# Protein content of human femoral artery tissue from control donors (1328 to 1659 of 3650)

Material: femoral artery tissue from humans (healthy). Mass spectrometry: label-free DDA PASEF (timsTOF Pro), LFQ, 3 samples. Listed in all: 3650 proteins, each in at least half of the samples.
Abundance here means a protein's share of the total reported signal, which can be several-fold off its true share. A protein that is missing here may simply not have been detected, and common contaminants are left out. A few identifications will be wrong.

rank	gene_name	protein	amount (ppm)	found_in
1328	TTN	Titin	73	2/3
1329	BRAF	Serine/threonine-protein kinase B-raf	73	2/3
1330	CHCHD3	MICOS complex subunit MIC19	73	3/3
1331	RAD23A	UV excision repair protein RAD23 homolog A	73	3/3
1332	GBP1	Guanylate-binding protein 1	73	3/3
1333	EIF2S1	Eukaryotic translation initiation factor 2 subunit 1	72	3/3
1334	RPL9	Large ribosomal subunit protein uL6	72	3/3
1335	ASPH	Aspartyl/asparaginyl beta-hydroxylase	72	3/3
1336	PRNP	Major prion protein	71	3/3
1337	DOCK7	Dedicator of cytokinesis protein 7	71	3/3
1338	C11orf96	Uncharacterized protein C11orf96	71	3/3
1339	PTK2	Focal adhesion kinase 1	71	3/3
1340	GNB4	Guanine nucleotide-binding protein subunit beta-4	71	3/3
1341	GNAI3	Guanine nucleotide-binding protein G(i) subunit alpha-3	71	3/3
1342	HYOU1	Hypoxia up-regulated protein 1	71	3/3
1343	PLIN1	Perilipin-1	71	3/3
1344	PDCD5	Programmed cell death protein 5	71	3/3
1345	RPL21	Large ribosomal subunit protein eL21	71	3/3
1346	PREP	Prolyl endopeptidase	70	3/3
1347	UQCRB	Cytochrome b-c1 complex subunit 7	70	3/3
1348	NANS	N-acetylneuraminate-9-phosphate synthase	70	3/3
1349	TMED2	Transmembrane emp24 domain-containing protein 2	70	3/3
1350	COPS3	COP9 signalosome complex subunit 3	70	3/3
1351	GSR	Glutathione reductase, mitochondrial	70	3/3
1352	CNBP	CCHC-type zinc finger nucleic acid binding protein	70	3/3
1353	CD74	HLA class II histocompatibility antigen gamma chain	70	3/3
1354	SLC25A24	Mitochondrial adenyl nucleotide antiporter SLC25A24	70	3/3
1355	RO60	RNA-binding protein RO60	69	3/3
1356	RPL13	Large ribosomal subunit protein eL13	69	3/3
1357	VPS13C	Intermembrane lipid transfer protein VPS13C	69	3/3
1358	CA2	Carbonic anhydrase 2	69	3/3
1359	NDUFS1	NADH-ubiquinone oxidoreductase 75 kDa subunit, mitochondrial	69	3/3
1360	VPS13A	Intermembrane lipid transfer protein VPS13A	69	2/3
1361	PSMD7	26S proteasome non-ATPase regulatory subunit 7	69	3/3
1362	GLS	Glutaminase kidney isoform, mitochondrial	69	3/3
1363	LMAN1	Protein ERGIC-53	69	3/3
1364	DNM2	Dynamin-2	69	3/3
1365	BDH2	Dehydrogenase/reductase SDR family member 6	69	3/3
1366	NDRG2	Protein NDRG2	69	3/3
1367	MCTS1/MCTS2	Malignant T-cell-amplified sequence 1	69	3/3
1368	EIF2S3/EIF2S3B	Eukaryotic translation initiation factor 2 subunit 3	69	3/3
1369	SDHB	Succinate dehydrogenase [ubiquinone] iron-sulfur subunit, mitochondrial	69	3/3
1370	BLMH	Bleomycin hydrolase	69	3/3
1371	CKMT2	Creatine kinase S-type, mitochondrial	68	3/3
1372	RDX	Radixin	68	3/3
1373	PURA	Transcriptional activator protein Pur-alpha	68	3/3
1374	RPS14	Small ribosomal subunit protein uS11	68	3/3
1375	SH3GLB1	Endophilin-B1	68	3/3
1376	NOL3	Nucleolar protein 3	68	3/3
1377	KIAA1671	Uncharacterized protein KIAA1671	68	3/3
1378	HNRNPUL2	Heterogeneous nuclear ribonucleoprotein U-like protein 2	67	3/3
1379	RPL19	Large ribosomal subunit protein eL19	67	3/3
1380	RRBP1	Ribosome-binding protein 1	67	3/3
1381	SCYL1	N-terminal kinase-like protein	67	3/3
1382	TMX4	Thioredoxin-related transmembrane protein 4	67	3/3
1383	GALK1	Galactokinase	67	3/3
1384	CYB5B	Cytochrome b5 type B	67	3/3
1385	NIPSNAP2	Protein NipSnap homolog 2	67	3/3
1386	AK3	GTP:AMP phosphotransferase AK3, mitochondrial	67	3/3
1387	LAMTOR5	Ragulator complex protein LAMTOR5	67	3/3
1388	CPN2	Carboxypeptidase N subunit 2	67	3/3
1389	BSG	Basigin	66	3/3
1390	SSBP1	Single-stranded DNA-binding protein, mitochondrial	66	3/3
1391	FSCN1	Fascin	66	3/3
1392	CHMP4B	Charged multivesicular body protein 4b	66	3/3
1393	COBLL1	Cordon-bleu protein-like 1	66	3/3
1394	SP100	Nuclear autoantigen Sp-100	66	3/3
1395	PTPN11	Tyrosine-protein phosphatase non-receptor type 11	66	3/3
1396	TMEM205	Transmembrane protein 205	66	3/3
1397	OXCT1	Succinyl-CoA:3-ketoacid coenzyme A transferase 1, mitochondrial	66	3/3
1398	TMED9	Transmembrane emp24 domain-containing protein 9	66	3/3
1399	TIMM50	Mitochondrial import inner membrane translocase subunit TIM50	66	3/3
1400	JAM3	Junctional adhesion molecule C	66	3/3
1401	IGFBP2	Insulin-like growth factor-binding protein 2	66	3/3
1402	PECAM1	Platelet endothelial cell adhesion molecule	65	3/3
1403	TFG	Protein TFG	65	3/3
1404	DHRS7	Dehydrogenase/reductase SDR family member 7	65	3/3
1405	IRAG1	Inositol 1,4,5-triphosphate receptor associated 1	65	3/3
1406	ATP6V1B2	V-type proton ATPase subunit B, brain isoform	65	3/3
1407	USO1	General vesicular transport factor p115	65	3/3
1408	PSMC3	26S proteasome regulatory subunit 6A	65	3/3
1409	TMX1	Thioredoxin-related transmembrane protein 1	65	3/3
1410	ROCK2	Rho-associated protein kinase 2	65	3/3
1411	ANP32E	Acidic leucine-rich nuclear phosphoprotein 32 family member E	65	3/3
1412	CRIM1	Cysteine-rich motor neuron 1 protein	65	3/3
1413	COPA	Coatomer subunit alpha	65	3/3
1414	SRP14	Signal recognition particle 14 kDa protein	65	3/3
1415	ERC1	ELKS/Rab6-interacting/CAST family member 1	65	3/3
1416	ACOT9	Acyl-coenzyme A thioesterase 9, mitochondrial	65	3/3
1417	NCKAP1	Nck-associated protein 1	64	3/3
1418	SH3GL1	Endophilin-A2	64	3/3
1419	GFUS	GDP-L-fucose synthase	64	3/3
1420	HACD3	Very-long-chain (3R)-3-hydroxyacyl-CoA dehydratase 3	64	3/3
1421	TNS2	Tensin-2	64	3/3
1422	ETFB	Electron transfer flavoprotein subunit beta	64	3/3
1423	CYRIB	CYFIP-related Rac1 interactor B	64	3/3
1424	DHX9	ATP-dependent RNA helicase A	64	3/3
1425	MAPK3	Mitogen-activated protein kinase 3	64	3/3
1426	NDUFB9	NADH dehydrogenase [ubiquinone] 1 beta subcomplex subunit 9	64	3/3
1427	IDH3A	Isocitrate dehydrogenase [NAD] subunit alpha, mitochondrial	64	3/3
1428	CD34	Hematopoietic progenitor cell antigen CD34	64	3/3
1429	GJA1	Gap junction alpha-1 protein	64	3/3
1430	GGT5	Glutathione hydrolase 5 proenzyme	64	3/3
1431	FILIP1L	Filamin A-interacting protein 1-like	64	3/3
1432	NDUFS3	NADH dehydrogenase [ubiquinone] iron-sulfur protein 3, mitochondrial	64	3/3
1433	OAF	Out at first protein homolog	64	2/3
1434	CIRBP	Cold-inducible RNA-binding protein	64	3/3
1435	HDLBP	Vigilin	63	3/3
1436	LGMN	Legumain	63	3/3
1437	SGCB	Beta-sarcoglycan	63	3/3
1438	RNPEP	Aminopeptidase B	63	3/3
1439	IMPA1	Inositol monophosphatase 1	63	3/3
1440	CAB39	Calcium-binding protein 39	63	3/3
1441	TOMM70	Mitochondrial import receptor subunit TOM70	63	3/3
1442	SPECC1	Cytospin-B	63	3/3
1443	ECI1	Enoyl-CoA delta isomerase 1, mitochondrial	63	3/3
1444	F13B	Coagulation factor XIII B chain	63	2/3
1445	IGFBP5	Insulin-like growth factor-binding protein 5	63	3/3
1446	RMDN1	Regulator of microtubule dynamics protein 1	63	3/3
1447	ARHGEF2	Rho guanine nucleotide exchange factor 2	63	3/3
1448	FDPS	Farnesyl pyrophosphate synthase	63	3/3
1449	FKBP3	Peptidyl-prolyl cis-trans isomerase FKBP3	62	3/3
1450	SNX9	Sorting nexin-9	62	3/3
1451	ARCN1	Coatomer subunit delta	62	3/3
1452	ASS1	Argininosuccinate synthase	62	3/3
1453	AK4	Adenylate kinase 4, mitochondrial	62	3/3
1454	IAH1	Isoamyl acetate-hydrolyzing esterase 1 homolog	62	3/3
1455	SOS1	Son of sevenless homolog 1	62	3/3
1456	S100B	Protein S100-B	62	3/3
1457	SH3GLB2	Endophilin-B2	62	3/3
1458	HSD17B11	Estradiol 17-beta-dehydrogenase 11	62	3/3
1459	BST1	ADP-ribosyl cyclase/cyclic ADP-ribose hydrolase 2	62	3/3
1460	UBE2K	Ubiquitin-conjugating enzyme E2 K	62	3/3
1461	HPCAL1/HPCA	Hippocalcin-like protein 1	61	3/3
1462	AK2	Adenylate kinase 2, mitochondrial	61	3/3
1463	EPRS1	Bifunctional glutamate/proline--tRNA ligase	61	3/3
1464	VTA1	Vacuolar protein sorting-associated protein VTA1 homolog	61	3/3
1465	KLC1	Kinesin light chain 1	61	3/3
1466	SCP2	Sterol carrier protein 2	61	3/3
1467	CRYL1	Lambda-crystallin homolog	61	3/3
1468	RBBP4	Histone-binding protein RBBP4	61	3/3
1469	GPNMB	Transmembrane glycoprotein NMB	60	3/3
1470	EIF3K	Eukaryotic translation initiation factor 3 subunit K	60	3/3
1471	EIF1AY	Eukaryotic translation initiation factor 1A, Y-chromosomal	60	3/3
1472	HNRNPAB	Heterogeneous nuclear ribonucleoprotein A/B	60	3/3
1473	RALA	Ras-related protein Ral-A	60	3/3
1474	VAPB	Vesicle-associated membrane protein-associated protein B/C	60	3/3
1475	DCTN4	Dynactin subunit 4	60	3/3
1476	PACSIN3	Protein kinase C and casein kinase substrate in neurons protein 3	60	3/3
1477	HEXB	Beta-hexosaminidase subunit beta	60	3/3
1478	GALM	Galactose mutarotase	60	3/3
1479	CSE1L	Exportin-2	60	3/3
1480	GPC1	Glypican-1	60	3/3
1481	KPNA4	Importin subunit alpha-3	59	3/3
1482	SPCS2	Signal peptidase complex subunit 2	59	3/3
1483	LNPEP	Leucyl-cystinyl aminopeptidase	59	3/3
1484	RPL13A/RPL13AP3	Large ribosomal subunit protein uL13	59	3/3
1485	SNRPD2	Small nuclear ribonucleoprotein Sm D2	59	3/3
1486	TRA2B	Transformer-2 protein homolog beta	59	3/3
1487	NEDD8	Ubiquitin-like protein NEDD8	59	3/3
1488	AARS1	Alanine--tRNA ligase, cytoplasmic	59	3/3
1489	EPHX2	Bifunctional epoxide hydrolase 2	59	3/3
1490	ISOC2	Isochorismatase domain-containing protein 2	59	3/3
1491	PSMD12	26S proteasome non-ATPase regulatory subunit 12	59	3/3
1492	ERGIC1	Endoplasmic reticulum-Golgi intermediate compartment protein 1	59	3/3
1493	MYH1	Myosin-1	59	2/3
1494	ABR	Active breakpoint cluster region-related protein	59	3/3
1495	SEC61A1	Protein transport protein Sec61 subunit alpha isoform 1	59	3/3
1496	GSTK1	Glutathione S-transferase kappa 1	59	3/3
1497	TLN2	Talin-2	59	3/3
1498	CUL5	Cullin-5	59	3/3
1499	SUCLG2	Succinate--CoA ligase [GDP-forming] subunit beta, mitochondrial	58	3/3
1500	DTNA	Dystrobrevin alpha	58	3/3
1501	CNRIP1	CB1 cannabinoid receptor-interacting protein 1	58	3/3
1502	EIF3J	Eukaryotic translation initiation factor 3 subunit J	58	3/3
1503	RPS17	Small ribosomal subunit protein eS17	58	3/3
1504	SSRP1	FACT complex subunit SSRP1	58	3/3
1505	NCAM1	Neural cell adhesion molecule 1	58	3/3
1506	NEGR1	Neuronal growth regulator 1	58	2/3
1507	U2AF2	Splicing factor U2AF 65 kDa subunit	58	3/3
1508	NCALD	Neurocalcin-delta	58	3/3
1509	BTF3	Transcription factor BTF3	58	2/3
1510	NUDT3	Diphosphoinositol polyphosphate phosphohydrolase 1	58	3/3
1511	GNG7	Guanine nucleotide-binding protein G(I)/G(S)/G(O) subunit gamma-7	58	2/3
1512	IPO7	Importin-7	57	3/3
1513	PFDN2	Prefoldin subunit 2	57	3/3
1514	APEH	Acylamino-acid-releasing enzyme	57	3/3
1515	STOML2	Stomatin-like protein 2, mitochondrial	57	3/3
1516	PNP	Purine nucleoside phosphorylase	57	3/3
1517	AGL	Glycogen debranching enzyme	57	3/3
1518	HNRNPH2	Heterogeneous nuclear ribonucleoprotein H2	57	3/3
1519	LNPK	Endoplasmic reticulum junction formation protein lunapark	57	3/3
1520	PITPNA	Phosphatidylinositol transfer protein alpha isoform	57	3/3
1521	RAC2	Ras-related C3 botulinum toxin substrate 2	57	3/3
1522	SERPINA5	Plasma serine protease inhibitor	57	3/3
1523	RRAD	GTP-binding protein RAD	57	3/3
1524	RAB31	Ras-related protein Rab-31	57	3/3
1525	CYFIP1	Cytoplasmic FMR1-interacting protein 1	57	3/3
1526	RAB35	Ras-related protein Rab-35	56	3/3
1527	PLIN4	Perilipin-4	56	3/3
1528	PSMD11	26S proteasome non-ATPase regulatory subunit 11	56	3/3
1529	MRC1	Macrophage mannose receptor 1	56	3/3
1530	COPS4	COP9 signalosome complex subunit 4	56	3/3
1531	DENR	Density-regulated protein	56	3/3
1532	NUBP1	Cytosolic Fe-S cluster assembly factor NUBP1	56	3/3
1533	RTCA	RNA 3'-terminal phosphate cyclase	56	3/3
1534	CTNND1	Catenin delta-1	56	3/3
1535	RAB8B	Ras-related protein Rab-8B	56	3/3
1536	HIP1	Huntingtin-interacting protein 1	56	3/3
1537	MARS1	Methionine--tRNA ligase, cytoplasmic	56	3/3
1538	PRX	Periaxin	56	2/3
1539	PPP2R5A	Serine/threonine-protein phosphatase 2A 56 kDa regulatory subunit alpha isoform	56	3/3
1540	MUSTN1	Musculoskeletal embryonic nuclear protein 1	56	3/3
1541	TSPO	Translocator protein	56	3/3
1542	KTN1	Kinectin	56	3/3
1543	FKBP10	Peptidyl-prolyl cis-trans isomerase FKBP10	56	3/3
1544	CPQ	Carboxypeptidase Q	56	3/3
1545	ACSL1	Long-chain-fatty-acid--CoA ligase 1	56	3/3
1546	VPS25	Vacuolar protein-sorting-associated protein 25	56	3/3
1547	GBP2	Guanylate-binding protein 2	55	3/3
1548	ITPA	Inosine triphosphate pyrophosphatase	55	3/3
1549	ATP5ME	ATP synthase F(0) complex subunit e, mitochondrial	55	3/3
1550	PSME3	Proteasome activator complex subunit 3	55	3/3
1551	PSMD6	26S proteasome non-ATPase regulatory subunit 6	55	3/3
1552	RAB8A	Ras-related protein Rab-8A	55	3/3
1553	SYNE1	Nesprin-1	55	3/3
1554	RBX1	E3 ubiquitin-protein ligase RBX1	55	3/3
1555	ISG15	Ubiquitin-like protein ISG15	55	3/3
1556	ATG3	Ubiquitin-like-conjugating enzyme ATG3	55	3/3
1557	SRP9	Signal recognition particle 9 kDa protein	55	3/3
1558	EPB41L1	Band 4.1-like protein 1	55	3/3
1559	SAMM50	Sorting and assembly machinery component 50 homolog	55	3/3
1560	HNMT	Histamine N-methyltransferase	55	3/3
1561	HPRT1	Hypoxanthine-guanine phosphoribosyltransferase	55	3/3
1562	MPI	Mannose-6-phosphate isomerase	55	3/3
1563	HSD17B4	Peroxisomal multifunctional enzyme type 2	55	3/3
1564	CDIPT	CDP-diacylglycerol--inositol 3-phosphatidyltransferase	54	3/3
1565	ADAR	Double-stranded RNA-specific adenosine deaminase	54	3/3
1566	PSMB8	Proteasome subunit beta type-8	54	3/3
1567	YBX3/YBX2	Y-box-binding protein 3	54	3/3
1568	DDX19A	ATP-dependent RNA helicase DDX19A	54	3/3
1569	LRRFIP1	Leucine-rich repeat flightless-interacting protein 1	54	3/3
1570	RTRAF	RNA transcription, translation and transport factor protein	53	3/3
1571	IST1	IST1 homolog	53	3/3
1572	PSMF1	Proteasome inhibitor PI31 subunit	53	3/3
1573	SLC25A1	Tricarboxylate transport protein, mitochondrial	53	3/3
1574	ACTN2	Alpha-actinin-2	53	3/3
1575	NOTCH3	Neurogenic locus notch homolog protein 3	53	3/3
1576	DDX5	Probable ATP-dependent RNA helicase DDX5	53	3/3
1577	DNAJC3	DnaJ homolog subfamily C member 3	53	3/3
1578	NQO2	Ribosyldihydronicotinamide dehydrogenase [quinone]	53	3/3
1579	MMRN2	Multimerin-2	53	3/3
1580	CD55	Complement decay-accelerating factor	53	3/3
1581	SCCPDH	Saccharopine dehydrogenase-like oxidoreductase	53	3/3
1582	NEK7	Serine/threonine-protein kinase Nek7	53	3/3
1583	STK38L	Serine/threonine-protein kinase 38-like	53	3/3
1584	LSM2	U6 snRNA-associated Sm-like protein LSm2	53	3/3
1585	EFHD2	EF-hand domain-containing protein D2	53	3/3
1586	RGN	Regucalcin	53	3/3
1587	VPS11	Vacuolar protein sorting-associated protein 11 homolog	53	3/3
1588	S100A16	Protein S100-A16	53	3/3
1589	PPM1B	Protein phosphatase 1B	53	3/3
1590	COL21A1	Collagen alpha-1(XXI) chain	53	3/3
1591	IFITM3/IFITM1	Interferon-induced transmembrane protein 3	53	3/3
1592	HINT2	Adenosine 5'-monophosphoramidase HINT2	53	3/3
1593	SCAMP2	Secretory carrier-associated membrane protein 2	53	3/3
1594	LYPLA1	Acyl-protein thioesterase 1	52	3/3
1595	MTDH	Protein LYRIC	52	3/3
1596	AP2S1	AP-2 complex subunit sigma	52	3/3
1597	CHMP3	Charged multivesicular body protein 3	52	3/3
1598	KARS1	Lysine--tRNA ligase	52	3/3
1599	ABCF2	ATP-binding cassette sub-family F member 2	52	3/3
1600	PSMD2	26S proteasome non-ATPase regulatory subunit 2	52	3/3
1601	EIF3F	Eukaryotic translation initiation factor 3 subunit F	52	3/3
1602	DPP4	Dipeptidyl peptidase 4	52	3/3
1603	UBA6	Ubiquitin-like modifier-activating enzyme 6	52	3/3
1604	XPNPEP1	Xaa-Pro aminopeptidase 1	52	3/3
1605	FAM120A	Constitutive coactivator of PPAR-gamma-like protein 1	52	3/3
1606	RUVBL1	RuvB-like 1	52	3/3
1607	EPS8	Epidermal growth factor receptor kinase substrate 8	52	3/3
1608	TARS1	Threonine--tRNA ligase 1, cytoplasmic	52	3/3
1609	L3HYPDH	Trans-3-hydroxy-L-proline dehydratase	52	3/3
1610	SYNGR2	Synaptogyrin-2	52	3/3
1611	IFI16	Gamma-interferon-inducible protein 16	52	3/3
1612	EIF5	Eukaryotic translation initiation factor 5	52	3/3
1613	FKBP5	Peptidyl-prolyl cis-trans isomerase FKBP5	52	3/3
1614	SBF1	Myotubularin-related protein 5	52	3/3
1615	SUSD5	Sushi domain-containing protein 5	52	3/3
1616	CNPY2	Protein canopy homolog 2	52	3/3
1617	PROCR	Endothelial protein C receptor	52	3/3
1618	MMP2	72 kDa type IV collagenase	52	3/3
1619	ANPEP	Aminopeptidase N	52	3/3
1620	PAIP1	Polyadenylate-binding protein-interacting protein 1	52	3/3
1621	MAP2K3	Dual specificity mitogen-activated protein kinase kinase 3	51	3/3
1622	VBP1	Prefoldin subunit 3	51	3/3
1623	EPS15L1	Epidermal growth factor receptor substrate 15-like 1	51	3/3
1624	ETF1	Eukaryotic peptide chain release factor subunit 1	51	3/3
1625	NDUFV1	NADH dehydrogenase [ubiquinone] flavoprotein 1, mitochondrial	51	3/3
1626	BAG5	BAG family molecular chaperone regulator 5	51	3/3
1627	NIBAN2	Protein Niban 2	51	3/3
1628	PPP1R12C	Protein phosphatase 1 regulatory subunit 12C	51	3/3
1629	PSMD5	26S proteasome non-ATPase regulatory subunit 5	51	3/3
1630	NDUFS2	NADH dehydrogenase [ubiquinone] iron-sulfur protein 2, mitochondrial	51	3/3
1631	AP3B1	AP-3 complex subunit beta-1	51	3/3
1632	SMS	Spermine synthase	51	3/3
1633	C1orf198	Uncharacterized protein C1orf198	51	3/3
1634	PBXIP1	Pre-B-cell leukemia transcription factor-interacting protein 1	51	3/3
1635	SNAP23	Synaptosomal-associated protein 23	51	3/3
1636	RPS11	Small ribosomal subunit protein uS17	51	3/3
1637	PDE5A	cGMP-specific 3',5'-cyclic phosphodiesterase	51	3/3
1638	RPS28	Small ribosomal subunit protein eS28	51	3/3
1639	PSMD8	26S proteasome non-ATPase regulatory subunit 8	51	3/3
1640	SNRPN/SNRPB	Small nuclear ribonucleoprotein-associated protein N	51	3/3
1641	GNPDA2	Glucosamine-6-phosphate deaminase 2	51	3/3
1642	STAT5B	Signal transducer and activator of transcription 5B	51	3/3
1643	PRKAG1	5'-AMP-activated protein kinase subunit gamma-1	51	3/3
1644	LEMD2	LEM domain-containing protein 2	51	3/3
1645	TMOD1	Tropomodulin-1	51	3/3
1646	XPO1	Exportin-1	51	3/3
1647	SLC25A12	Electrogenic aspartate/glutamate antiporter SLC25A12, mitochondrial	51	3/3
1648	GNA13	Guanine nucleotide-binding protein subunit alpha-13	51	3/3
1649	EML1	Echinoderm microtubule-associated protein-like 1	51	3/3
1650	CILP2	Cartilage intermediate layer protein 2	50	2/3
1651	RBBP7	Histone-binding protein RBBP7	50	3/3
1652	HLA-E	HLA class I histocompatibility antigen, alpha chain E	50	3/3
1653	EIF3A	Eukaryotic translation initiation factor 3 subunit A	50	3/3
1654	HEXA	Beta-hexosaminidase subunit alpha	50	3/3
1655	ENG	Endoglin	50	3/3
1656	ENOPH1	Enolase-phosphatase E1	50	3/3
1657	NT5C	5'(3')-deoxyribonucleotidase, cytosolic type	50	3/3
1658	PLPBP	Pyridoxal phosphate homeostasis protein	50	3/3
1659	MYO18A	Unconventional myosin-XVIIIa	50	3/3